**Trypanosoma cruzi ATPase ASNA1 homolog (Tc00.1047053507763.30)**

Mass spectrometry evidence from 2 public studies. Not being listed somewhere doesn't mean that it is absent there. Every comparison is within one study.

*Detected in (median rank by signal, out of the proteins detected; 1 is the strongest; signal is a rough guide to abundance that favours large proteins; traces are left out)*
- amastigotes | #1100 of 4700 (1 study)
- epimastigotes | #1900 of 7500 (1 study)
- cultured cells | #1000 of 1900 (1 study)
- trypomastigotes | #1600 of 3400 (1 study)